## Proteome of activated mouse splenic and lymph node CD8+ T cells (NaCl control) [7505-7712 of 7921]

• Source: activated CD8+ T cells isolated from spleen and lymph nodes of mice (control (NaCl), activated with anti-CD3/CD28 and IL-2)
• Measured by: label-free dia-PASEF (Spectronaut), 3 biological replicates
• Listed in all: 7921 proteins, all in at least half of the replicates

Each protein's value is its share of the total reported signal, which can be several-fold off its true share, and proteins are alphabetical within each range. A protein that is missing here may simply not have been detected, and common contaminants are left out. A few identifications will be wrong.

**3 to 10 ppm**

• Als2
• Atp6v0a1
• Daam1
• Fam78a
• Gzmc
• Herpud2
• Hivep2
• Ier2
• Kif1c
• Lmbrd2
• Plxnc1
• Rnf19b
• Rpusd1
• Sestd1
• Sipa1l3
• Tigd2
• Tmem260
• Vgf
• Wdcp
• Wdr25
• Yif1a

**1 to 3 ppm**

• Abca7
• Abhd16a
• Abhd5
• Abl1
• Adck5
• Adcy7
• Adipor1
• Afap1
• Aif1l
• Ajuba
• Aldh1l2
• Alox15
• Alyref2
• Angel1
• Angptl2
• Ap3m2
• Aplp2
• Arhgap21
• Arid3b
• Atmin
• Atp11a
• Atp13a2
• Atpsckmt
• Atxn7
• B3glct
• B4galt5
• Bcl3
• Borcs8
• C2cd3
• Cables1
• Camkk1
• Caskin2
• Cbx7
• Ccdc14
• Ccdc71
• Cchcr1
• Ccl4
• Cd5l
• Cdc25a
• Cdc42bpb
• Cdin1
• Cep68
• Cep72
• Cep78
• Cers6
• Cipc
• Cln3
• Clock
• Cnst
• Coprs
• Cspp1
• Ctif
• Ctnnd1
• Cttn
• Cyth3
• Dab2ip
• Dbf4
• Dclk2
• Dedd
• Dennd3
• Depdc5
• Dgat1
• Dlg4
• Dnmbp
• Dop1b
• Dtwd1
• E4f1
• Ebi3
• Epn2
• Erp27
• Fam151b
• Fam204a
• Fcrla
• Fhip1b
• Frmd6
• Frs2
• Ggta1
• Gin1
• Glipr1
• Gm38396
• Gm49359
• Gpatch3
• Grk5
• Gstm5
• Hif1a
• Hmgn3
• Hyls1
• Ier5
• Iffo2
• Ifngr1
• Ift57
• Il23a
• Il6st
• Ing1
• Kank3
• Katnbl1
• Kiaa0753
• Kifc3
• Klhl26
• Kmt5a
• Ldhd
• Lrsam1
• Lyrm1
• Lyrm9
• Lyz2
• Map9
• Mctp2
• Mdm4
• Mpp2
• Mtatp6
• Mul1
• Myb
• Mycb
• Myl6b
• Neil3
• Nol4l
• Nos2
• Nudt6
• Ogfod3
• Pak6
• Pbxip1
• Pde4a
• Pde4b
• Pla2g6
• Plekhf1
• Plekho1
• Pls3
• Plscr3
• Pnpla7
• Poli
• Ppp1r15b
• Ppp2r5b
• Ptger4
• Rab11fip4
• Rasgrp2
• Rbpms
• Rgs16
• Rhbdf2
• Rnasel
• Rnf157
• Rnf168
• Rnft1
• Rps6kc1
• Rsc1a1
• Rusc1
• Sec22a
• Siah1b
• Slc26a2
• Slc27a4
• Slc39a11
• Slc39a14
• Slc4a8
• Smdt1
• Sp4
• Spata24
• Spint2
• Spp1
• Srgap3
• Tep1
• Tgoln1
• Ticam1
• Tmem131l
• Tmem39b
• Trak1
• Trav16n
• Trerf1
• Trim3
• Trim41
• Trpm7
• Tshz1
• Txnip
• Ube2e3
• Ubox5
• Ubxn11
• Uhrf1bp1
• Usp11
• Wdr54
• Wrn
• Yipf6
• Zbtb44
• Zfp646
• Zfp691
• Zfp715
• Zfyve21
• Zfyve26
• Zp3
• Zswim3